# Os02g0137200 Large ribosomal subunit protein uL3c, Oryza sativa [Q0E446]

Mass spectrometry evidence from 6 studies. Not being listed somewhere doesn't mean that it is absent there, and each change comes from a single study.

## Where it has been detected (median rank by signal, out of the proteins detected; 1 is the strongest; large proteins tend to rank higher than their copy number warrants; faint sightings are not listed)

seedling; #740 of 4200 (1 study)
leaf; #1000 of 7700 (4 studies, 790 to 1400)
shoot; #1200 of 4300 (1 study)
shoot (Oryza sativa with Rhizoctonia solani); #1500 of 4300 (1 study)

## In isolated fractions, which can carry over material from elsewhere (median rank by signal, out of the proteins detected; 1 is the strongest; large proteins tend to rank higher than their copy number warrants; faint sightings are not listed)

shoot, extracellular vesicles (Oryza sativa with Rhizoctonia solani); #980 of 3300 (1 study)